## BT_3563 (Putative endonuclease), Bacteroides thetaiotaomicron

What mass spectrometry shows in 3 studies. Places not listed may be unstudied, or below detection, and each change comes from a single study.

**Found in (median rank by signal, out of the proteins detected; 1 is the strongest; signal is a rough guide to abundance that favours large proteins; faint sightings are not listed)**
cultured cells (Bacteroides thetaiotaomicron with Agathobacter rectalis): #520 of 2000 (1 study)

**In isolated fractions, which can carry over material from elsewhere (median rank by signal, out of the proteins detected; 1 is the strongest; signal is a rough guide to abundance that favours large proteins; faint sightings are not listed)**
cultured cells, outer membrane vesicles: #200 of 760 (1 study)
cultured cells, membranes: #560 of 3200 (1 study)

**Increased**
outer membrane vesicles from cultures of Bacteroides thetaiotaomicron VPI-5482 | glucose-6-phosphate dehydrogenase (BT1221) deletion vs wild type | 1.7× (n=5)